**Campylobacter jejuni fldA, Flavodoxin**

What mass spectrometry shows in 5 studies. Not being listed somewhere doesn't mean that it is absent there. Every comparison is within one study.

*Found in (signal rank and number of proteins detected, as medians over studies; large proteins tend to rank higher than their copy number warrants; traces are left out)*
* cultured cells  no. 18 of 960 (3 studies, 6 to 28)
* cultured cells (Campylobacter jejuni with Lactococcus lactis)  no. 11 of 170 (1 study)

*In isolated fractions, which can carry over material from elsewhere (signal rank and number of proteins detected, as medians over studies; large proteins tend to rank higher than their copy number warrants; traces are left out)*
* cultured cells, periplasm  no. 97 of 330 (1 study)